## Membrane proteins of Dinoroseobacter shibae outer membrane vesicles compared with cell membranes (rows 1–258 of 517)

Dinoroseobacter shibae, a marine Roseobacter-group photoheterotroph, releases outer membrane vesicles throughout growth. The cultures were grown on succinate. Vesicles were purified from the culture supernatant, and cells were harvested from the same cultures. Membrane fractions of both were separated from soluble proteins by ultracentrifugation and compared.

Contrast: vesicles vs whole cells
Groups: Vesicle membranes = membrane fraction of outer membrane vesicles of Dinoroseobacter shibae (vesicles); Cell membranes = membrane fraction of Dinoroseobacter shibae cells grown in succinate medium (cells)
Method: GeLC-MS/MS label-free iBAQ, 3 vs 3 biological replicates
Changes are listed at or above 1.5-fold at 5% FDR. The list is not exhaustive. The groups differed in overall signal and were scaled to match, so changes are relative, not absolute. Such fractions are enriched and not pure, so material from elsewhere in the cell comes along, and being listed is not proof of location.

Of 1478 proteins compared, 296 were higher and 221 lower in “Vesicle membranes” than in “Cell membranes”.

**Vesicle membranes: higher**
gene or accession,name,factor,q
Dshi_0669,D-alanyl-D-alanine carboxypeptidase[Dinoroseobacter shibae DFL-12 DSM 16493],2500×,0.0001
Dshi_2763,Hemolysin-type calcium-binding region,360×,0.002
Dshi_0068,lipoprotein[Dinoroseobacter shibae DFL-12 DSM 16493],290×,0.0005
Dshi_3402,neutral zinc metallopeptidase[Dinoroseobacter shibae DFL-12 DSM 16493],210×,0.003
Dshi_2426,Peptidase S8/S53 domain-containing protein,200×,0.0007
Dshi_3377,flagellar hook-associated protein FlgL[Dinoroseobacter shibae DFL-12 DSM 16493],150×,0.0002
Dshi_3495,putative SCP-like extracellular protein[Dinoroseobacter shibae DFL-12 DSM 16493],140×,0.0002
Dshi_0673,Lipoprotein,120×,0.0002
Dshi_2623,peptidase M48[Dinoroseobacter shibae DFL-12 DSM 16493],110×,0.0005
Dshi_1622,putative hemolysin precursor[Dinoroseobacter shibae DFL-12 DSM 16493],110×,0.002
Dshi_0470,sulphur oxidation protein SoxZ[Dinoroseobacter shibae DFL-12 DSM 16493],98×,0.0007
Dshi_2138,LysM domain-containing protein,98×,0.0002
Dshi_1409,Flagellar motor switch protein FliN-like C-terminal domain-containing protein,86×,0.0007
Dshi_1737,Uncharacterized protein,85×,0.0006
tolB,Tol-Pal system protein TolB,85×,0.0005
Dshi_3254,flagellar basal body L-ring protein[Dinoroseobacter shibae DFL-12 DSM 16493],84×,0.0005
Dshi_3871,hemolysin-type calcium-binding repeat protein[Dinoroseobacter shibae DFL-12 DSM 16493],80×,0.002
Dshi_0150,putative lytic transglycosylase catalytic[Dinoroseobacter shibae DFL-12 DSM 16493],79×,0.0005
Dshi_1122,tetratricopeptide region[Dinoroseobacter shibae DFL-12 DSM 16493],75×,0.0003
Dshi_3252,flagellar basal-body rod protein FlgG[Dinoroseobacter shibae DFL-12 DSM 16493],67×,0.0007
Dshi_1797,Uncharacterized protein,66×,0.0002
Dshi_3496,ErfK/YbiS/YcfS/YnhG family protein[Dinoroseobacter shibae DFL-12 DSM 16493],65×,0.0005
Dshi_3468,peptide methionine sulfoxide reductase[Dinoroseobacter shibae DFL-12 DSM 16493],61×,0.001
Dshi_1483,Lipoprotein,60×,0.0007
Dshi_4154,beta-lactamase domain protein[Dinoroseobacter shibae DFL-12 DSM 16493],59×,0.001
Dshi_3872,hemolysin-type calcium-binding repeat protein[Dinoroseobacter shibae DFL-12 DSM 16493],55×,0.001
Dshi_0808,MltA-interacting MipA family protein[Dinoroseobacter shibae DFL-12 DSM 16493],53×,0.0005
Dshi_4161,MltA-interacting MipA family protein[Dinoroseobacter shibae DFL-12 DSM 16493],51×,0.0008
Dshi_3361,flagellin[Dinoroseobacter shibae DFL-12 DSM 16493],51×,0.0005
Dshi_2772,SCP domain-containing protein,50×,0.001
Dshi_3376,flagellar P-ring protein FlgI[Dinoroseobacter shibae DFL-12 DSM 16493],48×,0.002
Dshi_1123,tetratricopeptide TPR_2 repeat protein[Dinoroseobacter shibae DFL-12 DSM 16493],48×,0.0005
Dshi_0164,lytic murein transglycosylase[Dinoroseobacter shibae DFL-12 DSM 16493],48×,0.001
Dshi_0255,protein of unknown function DUF1013[Dinoroseobacter shibae DFL-12 DSM 16493],47×,0.001
Dshi_0903,Sulfatase-modifying factor enzyme-like domain-containing protein,45×,0.009
Dshi_3592,Cadherin domain-containing protein,45×,0.001
Dshi_1112,peptidoglycan-associated lipoprotein[Dinoroseobacter shibae DFL-12 DSM 16493],45×,0.0005
Dshi_1169,N-acetylmuramoyl-L-alanine amidase[Dinoroseobacter shibae DFL-12 DSM 16493],44×,0.0005
Dshi_3826,enoyl-CoA hydratase (PaaF) and 3-hydroxyacyl-CoA[Dinoroseobacter shibae DFL-12 DSM 16493],42×,0.002
Dshi_3378,flagellar hook-associated protein FlgK[Dinoroseobacter shibae DFL-12 DSM 16493],41×,0.003
Dshi_1068,Lipoprotein,41×,0.001
Dshi_1605,lytic murein transglycosylase[Dinoroseobacter shibae DFL-12 DSM 16493],41×,0.001
Dshi_3598,ErfK/YbiS/YcfS/YnhG family protein[Dinoroseobacter shibae DFL-12 DSM 16493],40×,0.001
Dshi_0880,hydratase/decarboxylase[Dinoroseobacter shibae DFL-12 DSM 16493],38×,0.0005
Dshi_3424,Porin,37×,0.001
Dshi_0056,LPS-assembly lipoprotein,37×,0.001
Dshi_0628,basic organic compound ABC-transporter[Dinoroseobacter shibae DFL-12 DSM 16493],37×,0.0009
Dshi_0924,sporulation domain protein[Dinoroseobacter shibae DFL-12 DSM 16493],37×,0.002
Dshi_1351,Lipoprotein,35×,0.001
Dshi_2694,putative cytochrome c family protein[Dinoroseobacter shibae DFL-12 DSM 16493],33×,0.0005
Dshi_1480,TRAP dicarboxylate transporter- DctP subunit[Dinoroseobacter shibae DFL-12 DSM 16493],33×,0.002
Dshi_0022,DUF3011 domain-containing protein,33×,0.0009
Dshi_1864,putative membrane-bound lytic murein[Dinoroseobacter shibae DFL-12 DSM 16493],33×,0.0007
Dshi_1722,HTH merR-type domain-containing protein,32×,0.002
Dshi_1736,putative cell division protein ZapA[Dinoroseobacter shibae DFL-12 DSM 16493],32×,0.001
Dshi_0059,DNA translocase[Dinoroseobacter shibae DFL-12 DSM 16493],31×,0.0005
Dshi_3266,flagellar motor switch protein FliN[Dinoroseobacter shibae DFL-12 DSM 16493],31×,0.002
Dshi_1052,spermidine/putrescine-binding periplasmic[Dinoroseobacter shibae DFL-12 DSM 16493],30×,0.002
Dshi_2585,Copper-binding protein,29×,0.009
Dshi_1128,OmpA/MotB domain protein[Dinoroseobacter shibae DFL-12 DSM 16493],29×,0.0007
Dshi_2784,Excalibur calcium-binding domain-containing protein,28×,0.001
Dshi_1522,putative periplasmic ligand-binding protein[Dinoroseobacter shibae DFL-12 DSM 16493],28×,0.002
Dshi_3077,Uncharacterized protein,28×,0.002
Dshi_3032,heparinase II/III family protein[Dinoroseobacter shibae DFL-12 DSM 16493],27×,0.0008
Dshi_1881,ATP-dependent transcriptional regulator,26×,0.0008
Dshi_1089,TRAP dicarboxylate transporter- DctP subunit[Dinoroseobacter shibae DFL-12 DSM 16493],26×,0.001
alr,Alanine racemase,25×,0.001
Dshi_3494,ErfK/YbiS/YcfS/YnhG family protein[Dinoroseobacter shibae DFL-12 DSM 16493],25×,0.003
Dshi_3025,OmpA/MotB domain protein[Dinoroseobacter shibae DFL-12 DSM 16493],24×,0.003
Dshi_2953,putative ATP phosphoribosyltransferase[Dinoroseobacter shibae DFL-12 DSM 16493],24×,0.04
Dshi_3596,multicopper oxidase[Dinoroseobacter shibae DFL-12 DSM 16493],24×,0.001
Dshi_2944,Extensin-like C-terminal domain-containing protein,24×,0.002
Dshi_0016,lytic murein transglycosylase[Dinoroseobacter shibae DFL-12 DSM 16493],24×,0.002
Dshi_0360,DUF3035 domain-containing protein,23×,0.001
Dshi_2857,Uncharacterized protein,23×,0.003
Dshi_4125,Uncharacterized protein,23×,0.02
Dshi_2716,Uncharacterized protein,23×,0.002
Dshi_3070,methyltransferase type 11[Dinoroseobacter shibae DFL-12 DSM 16493],22×,0.01
Dshi_2290,Uncharacterized protein,22×,0.004
Dshi_1165,pyrrolo-quinoline quinone[Dinoroseobacter shibae DFL-12 DSM 16493],21×,0.0007
Dshi_2473,Cell division protein FtsL,21×,0.003
Dshi_0607,TRAP dicarboxylate transporter- DctP subunit[Dinoroseobacter shibae DFL-12 DSM 16493],21×,0.002
Dshi_0573,hemin-binding periplasmic protein hmuT[Dinoroseobacter shibae DFL-12 DSM 16493],21×,0.003
Dshi_1904,AlgX/AlgJ SGNH hydrolase-like domain-containing protein,21×,0.01
Dshi_3147,DUF306 domain-containing protein,21×,0.003
Dshi_1129,type II and III secretion system protein[Dinoroseobacter shibae DFL-12 DSM 16493],21×,0.003
Dshi_2268,TadE-like domain-containing protein,20×,0.002
Dshi_0894,peptidoglycan-binding domain 1 protein[Dinoroseobacter shibae DFL-12 DSM 16493],20×,0.0008
Dshi_3973,lytic transglycosylase catalytic[Dinoroseobacter shibae DFL-12 DSM 16493],20×,0.01
Dshi_2371,dihydroorotase[Dinoroseobacter shibae DFL-12 DSM 16493],19×,0.04
Dshi_0645,TRAP-type uncharacterized transport system,19×,0.01
Dshi_3607,ErfK/YbiS/YcfS/YnhG family protein[Dinoroseobacter shibae DFL-12 DSM 16493],19×,0.004
Dshi_3984,Uncharacterized protein,19×,0.04
Dshi_2780,Lipoprotein,19×,0.003
Dshi_2853,alcohol dehydrogenase[Dinoroseobacter shibae DFL-12 DSM 16493],19×,0.02
Dshi_0771,DoxX family protein[Dinoroseobacter shibae DFL-12 DSM 16493],18×,0.003
Dshi_1113,Tol-Pal system YbgF[Dinoroseobacter shibae DFL-12 DSM 16493],18×,0.002
Dshi_2259,Uncharacterized protein,18×,0.005
Dshi_1397,phospholipase/lecithinase/hemolysin-like[Dinoroseobacter shibae DFL-12 DSM 16493],18×,0.02
Dshi_0338,metallo-beta-lactamase family protein[Dinoroseobacter shibae DFL-12 DSM 16493],17×,0.005
Dshi_0900,VWFA domain-containing protein,17×,0.0009
Dshi_0724,DUF4174 domain-containing protein,17×,0.003
Dshi_2472,peptidoglycan synthetase ftsI precursor[Dinoroseobacter shibae DFL-12 DSM 16493],16×,0.002
Dshi_4165,NMT1/THI5 like domain protein[Dinoroseobacter shibae DFL-12 DSM 16493],16×,0.005
Dshi_2671,SsuA/THI5-like domain-containing protein,16×,0.001
Dshi_1155,uroporphyrin-III C-methyltransferase[Dinoroseobacter shibae DFL-12 DSM 16493],16×,0.003
Dshi_1571,Lipoprotein,16×,0.002
Dshi_2222,extracellular solute-binding protein[Dinoroseobacter shibae DFL-12 DSM 16493],16×,0.006
Dshi_2414,conserved hypothetical protein[Dinoroseobacter shibae DFL-12 DSM 16493],15×,0.003
Dshi_3781,ErfK/YbiS/YcfS/YnhG family protein[Dinoroseobacter shibae DFL-12 DSM 16493],15×,0.002
Dshi_2022,Tat pathway signal sequence domain protein,15×,0.01
Dshi_0380,high-affinity branched-chain amino acid[Dinoroseobacter shibae DFL-12 DSM 16493],15×,0.003
ftsQ,Cell division protein FtsQ,15×,0.001
Dshi_2793,Lipoprotein,15×,0.002
Dshi_1374,NMT1/THI5 like domain protein[Dinoroseobacter shibae DFL-12 DSM 16493],15×,0.003
Dshi_1167,peptidase M48 Ste24p[Dinoroseobacter shibae DFL-12 DSM 16493],15×,0.01
Dshi_2799,sulfide dehydrogenase [flavocytochrome c][Dinoroseobacter shibae DFL-12 DSM 16493],15×,0.002
Dshi_3406,ErfK/YbiS/YcfS/YnhG family protein[Dinoroseobacter shibae DFL-12 DSM 16493],15×,0.002
Dshi_4114,"dTDP-4-dehydrorhamnose 3,5-epimerase[Dinoroseobacter shibae DFL-12 DSM 16493]",15×,0.02
Dshi_0862,extracellular ligand-binding receptor[Dinoroseobacter shibae DFL-12 DSM 16493],15×,0.003
Dshi_0044,DUF3576 domain-containing protein,15×,0.002
Dshi_2673,quinoprotein ethanol dehydrogenase precursor[Dinoroseobacter shibae DFL-12 DSM 16493],14×,0.003
Dshi_0038,two component transcriptional regulator[Dinoroseobacter shibae DFL-12 DSM 16493],14×,0.01

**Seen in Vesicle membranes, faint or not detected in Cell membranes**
id,protein,replicates detected
Dshi_3285,putative thioredoxin[Dinoroseobacter shibae DFL-12 DSM 16493],3/3
Dshi_1060,Transferrin-binding protein B C-lobe/N-lobe beta-barrel domain-containing protein,3/3
Dshi_0481,Sulphur oxidation protein SoxZ,3/3
Dshi_1133,lytic transglycosylase catalytic[Dinoroseobacter shibae DFL-12 DSM 16493],3/3
Dshi_1208,Transglycosylase SLT domain-containing protein,3/3
Dshi_2153,putative peptidyl-prolyl cis-trans isomerase[Dinoroseobacter shibae DFL-12 DSM 16493],3/3
Dshi_2893,Peptidase S1 domain-containing protein,3/3
Dshi_3281,putative endonuclease/exonuclease/phosphatase[Dinoroseobacter shibae DFL-12 DSM 16493],3/3
Dshi_3785,multicopper oxidase[Dinoroseobacter shibae DFL-12 DSM 16493],3/3
Dshi_2208,putative D-alanyl-D-alanine[Dinoroseobacter shibae DFL-12 DSM 16493],3/3
Dshi_2082,putative sorbosone/glucose dehydrogenase[Dinoroseobacter shibae DFL-12 DSM 16493],3/3
Dshi_1059,Surface lipoprotein assembly modifier C-terminal domain-containing protein,3/3

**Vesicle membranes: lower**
id,description,factor,q
Dshi_3522,light-harvesting protein B-870 alpha chain[Dinoroseobacter shibae DFL-12 DSM 16493],37×,0.03
Dshi_0321,glutamate/glutamine/aspartate/asparagine ABC[Dinoroseobacter shibae DFL-12 DSM 16493],36×,0.001
Dshi_1762,putative indolepyruvate oxidoreductase[Dinoroseobacter shibae DFL-12 DSM 16493],33×,0.002
Dshi_2883,2-oxoglutarate dehydrogenase E1 component[Dinoroseobacter shibae DFL-12 DSM 16493],32×,0.002
Dshi_1955,putative short-chain dehydrogenase[Dinoroseobacter shibae DFL-12 DSM 16493],30×,0.002
Dshi_2925,putative Haloacid dehalogenase-like hydrolase[Dinoroseobacter shibae DFL-12 DSM 16493],28×,0.001
Dshi_1968,pyruvate dehydrogenase E1 component[Dinoroseobacter shibae DFL-12 DSM 16493],25×,0.002
Dshi_1329,proton-translocating NADH-quinone[Dinoroseobacter shibae DFL-12 DSM 16493],24×,0.004
Dshi_2903,Glutamine amidotransferase domain-containing protein,23×,0.03
Dshi_0857,transglutaminase domain protein[Dinoroseobacter shibae DFL-12 DSM 16493],23×,0.003
Dshi_1162,acriflavin resistance protein[Dinoroseobacter shibae DFL-12 DSM 16493],22×,0.003
nrdR,Transcriptional repressor NrdR,21×,0.002
Dshi_3276,cytochrome c1[Dinoroseobacter shibae DFL-12 DSM 16493],21×,0.03
Dshi_1574,nitrogen assimilation regulator receiver[Dinoroseobacter shibae DFL-12 DSM 16493],21×,0.003
pckA,Phosphoenolpyruvate carboxykinase (ATP),20×,0.003
Dshi_1967,dihydrolipoyllysine-residue acetyltransferase[Dinoroseobacter shibae DFL-12 DSM 16493],20×,0.009
Dshi_2264,putative sarcosine oxidase[Dinoroseobacter shibae DFL-12 DSM 16493],20×,0.02
mutS,DNA mismatch repair protein MutS,20×,0.003
Dshi_1573,histidine kinase[Dinoroseobacter shibae DFL-12 DSM 16493],19×,0.003
Dshi_2656,putative bifunctional SAT/APS kinase: sulfate[Dinoroseobacter shibae DFL-12 DSM 16493],18×,0.0008
Dshi_0143,nitrogen regulatory protein P-II[Dinoroseobacter shibae DFL-12 DSM 16493],18×,0.001
atpG,ATP synthase gamma chain,18×,0.002
Dshi_2234,putative polyhydroxyalkanoate depolymerase[Dinoroseobacter shibae DFL-12 DSM 16493],17×,0.01
Dshi_3273,Lipid A biosynthesis acyltransferase,17×,0.005
Dshi_1697,DUF6680 domain-containing protein,17×,0.007
rsmG,Ribosomal RNA small subunit methyltransferase G,16×,0.005
Dshi_2904,Double-transmembrane region domain protein,16×,0.002
Dshi_3075,electron transfer flavoprotein-ubiquinone[Dinoroseobacter shibae DFL-12 DSM 16493],15×,0.002
Dshi_1280,aminotransferase class V[Dinoroseobacter shibae DFL-12 DSM 16493],15×,0.002
Dshi_0780,alpha/beta hydrolase fold protein[Dinoroseobacter shibae DFL-12 DSM 16493],14×,0.007
psd,Phosphatidylserine decarboxylase proenzyme,14×,0.002
Dshi_2679,putative ABC transporter permease[Dinoroseobacter shibae DFL-12 DSM 16493],14×,0.03
Dshi_0665,nitrogen fixation protein fixG[Dinoroseobacter shibae DFL-12 DSM 16493],14×,0.003
Dshi_3805,NADH dehydrogenase (quinone)[Dinoroseobacter shibae DFL-12 DSM 16493],14×,0.03
Dshi_3324,D-lactate dehydrogenase[Dinoroseobacter shibae DFL-12 DSM 16493],14×,0.01
Dshi_1262,acriflavin resistance protein[Dinoroseobacter shibae DFL-12 DSM 16493],13×,0.01
Dshi_3548,ATPase[Dinoroseobacter shibae DFL-12 DSM 16493],13×,0.002
rpsC,Small ribosomal subunit protein uS3,13×,0.01
Dshi_2970,glyoxylate reductase[Dinoroseobacter shibae DFL-12 DSM 16493],13×,0.003
rplM,Large ribosomal subunit protein uL13,13×,0.005
Dshi_1190,permease YjgP/YjgQ family protein[Dinoroseobacter shibae DFL-12 DSM 16493],13×,0.008
Dshi_1806,citrate synthase[Dinoroseobacter shibae DFL-12 DSM 16493],13×,0.01
Dshi_0335,putative mercuric reductase MerA[Dinoroseobacter shibae DFL-12 DSM 16493],12×,0.006
bchB,Light-independent protochlorophyllide reductase subunit B,12×,0.006
Dshi_3525,photosynthetic reaction center cytochrome c[Dinoroseobacter shibae DFL-12 DSM 16493],12×,0.02
Dshi_1763,HTH-type transcriptional regulator[Dinoroseobacter shibae DFL-12 DSM 16493],12×,0.005
Dshi_2567,multi-sensor signal transduction histidine[Dinoroseobacter shibae DFL-12 DSM 16493],12×,0.003
Dshi_2933,ATP synhtase epsilon chain[Dinoroseobacter shibae DFL-12 DSM 16493],12×,0.006
Dshi_1839,glutamine synthetase[Dinoroseobacter shibae DFL-12 DSM 16493],12×,0.01
atpF3,ATP synthase subunit b 3,11×,0.002
Dshi_1130,SAF domain protein[Dinoroseobacter shibae DFL-12 DSM 16493],11×,0.005
Dshi_1444,TRAP transporter[Dinoroseobacter shibae DFL-12 DSM 16493],11×,0.02
Dshi_1383,ABC transporter related[Dinoroseobacter shibae DFL-12 DSM 16493],11×,0.01
Dshi_1316,"NADH-quinone oxidoreductase, F subunit[Dinoroseobacter shibae DFL-12 DSM 16493]",11×,0.003
Dshi_0917,acriflavin resistance protein[Dinoroseobacter shibae DFL-12 DSM 16493],11×,0.009
Dshi_1947,ribose import ATP-binding protein[Dinoroseobacter shibae DFL-12 DSM 16493],11×,0.009
Dshi_0664,cytochrome c oxidase[Dinoroseobacter shibae DFL-12 DSM 16493],11×,0.003
Dshi_3540,reaction center protein H chain[Dinoroseobacter shibae DFL-12 DSM 16493],11×,0.01
Dshi_0661,cytochrome c oxidase[Dinoroseobacter shibae DFL-12 DSM 16493],10×,0.009
Dshi_0751,protein of unknown function DUF344[Dinoroseobacter shibae DFL-12 DSM 16493],10×,0.02
Dshi_1420,Uncharacterized protein,10×,0.003
Dshi_3427,lipopolysaccharide 1[Dinoroseobacter shibae DFL-12 DSM 16493],9.9×,0.03
Dshi_5004,D-lactate dehydrogenase[Dinoroseobacter shibae DFL-12 DSM 16493],9.9×,0.03
rpmB,Large ribosomal subunit protein bL28,9.7×,0.01
Dshi_1809,UvrABC system protein A[Dinoroseobacter shibae DFL-12 DSM 16493],9.7×,0.01
Dshi_0881,binding-protein-dependent transport systems[Dinoroseobacter shibae DFL-12 DSM 16493],9.6×,0.009
Dshi_4051,cytochrome c biogenesis protein CcmF[Dinoroseobacter shibae DFL-12 DSM 16493],9.6×,0.01
Dshi_0740,polyphosphate kinase[Dinoroseobacter shibae DFL-12 DSM 16493],9.4×,0.02
Dshi_2232,Uncharacterized protein,9.2×,0.04
Dshi_4104,replication protein A[Dinoroseobacter shibae DFL-12 DSM 16493],9.1×,0.02
rpsT,Small ribosomal subunit protein bS20,9.1×,0.03
Dshi_2794,Antifreeze protein,9.1×,0.003
Dshi_3093,Uncharacterized protein,8.9×,0.008
Dshi_3789,heavy metal translocating P-type ATPase[Dinoroseobacter shibae DFL-12 DSM 16493],8.8×,0.003
Dshi_4076,capsule polysaccharide export protein[Dinoroseobacter shibae DFL-12 DSM 16493],8.8×,0.005
Dshi_3755,filamentation induced by cAMP protein Fic[Dinoroseobacter shibae DFL-12 DSM 16493],8.8×,0.009
Dshi_0662,cytochrome c oxidase[Dinoroseobacter shibae DFL-12 DSM 16493],8.7×,0.007
Dshi_1234,NAD(P)(+) transhydrogenase[Dinoroseobacter shibae DFL-12 DSM 16493],8.6×,0.05
Dshi_3384,transmembrane exosortase[Dinoroseobacter shibae DFL-12 DSM 16493],8.6×,0.007
Dshi_1918,putative modification methylase[Dinoroseobacter shibae DFL-12 DSM 16493],8.5×,0.04
rpiA,Ribose-5-phosphate isomerase A,8.4×,0.007
Dshi_1197,integral membrane sensor signal transduction[Dinoroseobacter shibae DFL-12 DSM 16493],8.4×,0.02
Dshi_2854,putative glycerol-3-phosphate acyltransferase[Dinoroseobacter shibae DFL-12 DSM 16493],8.3×,0.02
rpsS,Small ribosomal subunit protein uS19,8.3×,0.03
Dshi_3150,D-alanine aminotransferase[Dinoroseobacter shibae DFL-12 DSM 16493],8.3×,0.02
Dshi_4144,transferase hexapeptide repeat containing[Dinoroseobacter shibae DFL-12 DSM 16493],8.2×,0.02
Dshi_3498,Protoheme ferro-lyase ferrochelatase[Dinoroseobacter shibae DFL-12 DSM 16493],7.9×,0.01
Dshi_0019,GTP-binding protein TypA[Dinoroseobacter shibae DFL-12 DSM 16493],7.8×,0.006
Dshi_0292,Fe2OG dioxygenase domain-containing protein,7.8×,0.03
Dshi_3546,5-aminolevulinate synthase[Dinoroseobacter shibae DFL-12 DSM 16493],7.7×,0.04
Dshi_0620,3-oxoacyl-[acyl-carrier-protein] reductase[Dinoroseobacter shibae DFL-12 DSM 16493],7.7×,0.01
Dshi_3118,Protein BatD,7.6×,0.02
Dshi_1140,cytochrome c oxidase subunit II[Dinoroseobacter shibae DFL-12 DSM 16493],7.5×,0.02
Dshi_2735,protein hflC[Dinoroseobacter shibae DFL-12 DSM 16493],7.5×,0.009
Dshi_2160,dihydrolipoyllysine-residue acetyltransferase[Dinoroseobacter shibae DFL-12 DSM 16493],7.5×,0.006
Dshi_1532,histidine kinase[Dinoroseobacter shibae DFL-12 DSM 16493],7.4×,0.02
Dshi_1660,transcriptional regulator[Dinoroseobacter shibae DFL-12 DSM 16493],7.4×,0.02
Dshi_2897,Uncharacterized protein,7.3×,0.03
Dshi_0421,phospholipase D/Transphosphatidylase[Dinoroseobacter shibae DFL-12 DSM 16493],7.3×,0.006
Dshi_1120,ATPase,7.3×,0.03
Dshi_0948,L-lactate dehydrogenase[Dinoroseobacter shibae DFL-12 DSM 16493],7.2×,0.02
Dshi_0305,"preprotein translocase, SecY subunit[Dinoroseobacter shibae DFL-12 DSM 16493]",7.2×,0.05
rlmH,Ribosomal RNA large subunit methyltransferase H,7.2×,0.03
Dshi_3417,Mitochondrial inner membrane protein,7.2×,0.006
Dshi_1785,vitamin B12-dependent ribonucleotide reductase[Dinoroseobacter shibae DFL-12 DSM 16493],7.1×,0.02
Dshi_0643,short-chain dehydrogenase/reductase SDR[Dinoroseobacter shibae DFL-12 DSM 16493],7.1×,0.03
Dshi_1749,Putative glutamate--cysteine ligase 2,7×,0.04
Dshi_0742,protein of unknown function UPF0118[Dinoroseobacter shibae DFL-12 DSM 16493],7×,0.05
Dshi_2356,AAA+ ATPase domain-containing protein,7×,0.04
Dshi_2882,succinyl-CoA ligase,6.9×,0.005
Dshi_2471,"UDP-N-acetylmuramoylalanyl-D-glutamate--2,[Dinoroseobacter shibae DFL-12 DSM 16493]",6.8×,0.01
Dshi_2311,bifunctional protein[Dinoroseobacter shibae DFL-12 DSM 16493],6.8×,0.03
Dshi_0895,peptidase S1 and S6 chymotrypsin/Hap[Dinoroseobacter shibae DFL-12 DSM 16493],6.7×,0.01
Dshi_2770,putative magnesium transporter[Dinoroseobacter shibae DFL-12 DSM 16493],6.7×,0.04
Dshi_1724,putative segregation and condensation protein B[Dinoroseobacter shibae DFL-12 DSM 16493],6.6×,0.04
Dshi_0897,virulence protein SrfB[Dinoroseobacter shibae DFL-12 DSM 16493],6.6×,0.005
Dshi_0002,glutamate synthase[Dinoroseobacter shibae DFL-12 DSM 16493],6.6×,0.02
Dshi_2485,pyruvate carboxylase[Dinoroseobacter shibae DFL-12 DSM 16493],6.5×,0.01
ilvC,Ketol-acid reductoisomerase (NADP(+)),6.5×,0.05
Dshi_0659,oxygen-independent coproporphyrinogen III[Dinoroseobacter shibae DFL-12 DSM 16493],6.5×,0.008
Dshi_0329,diguanylate cyclase/phosphodiesterase[Dinoroseobacter shibae DFL-12 DSM 16493],6.4×,0.02
Dshi_1963,putative modular PKS system[Dinoroseobacter shibae DFL-12 DSM 16493],6.4×,0.02
Dshi_1543,PNPLA domain-containing protein,6.4×,0.02

Vesicle membranes are richer in cell envelope proteins: a D-alanyl-D-alanine carboxypeptidase, lytic transglycosylases, lipoproteins, secreted peptidases, calcium-binding hemolysin-type repeat proteins and flagellar components. Inner membrane and cytoplasmic proteins are lower in vesicles, including the light-harvesting complex, NADH-quinone oxidoreductase, cytochrome c1, ATP synthase gamma and the pyruvate and 2-oxoglutarate dehydrogenase complexes. Vesicles were taken from the culture supernatant, so flagella and secreted proteins may co-purify with them.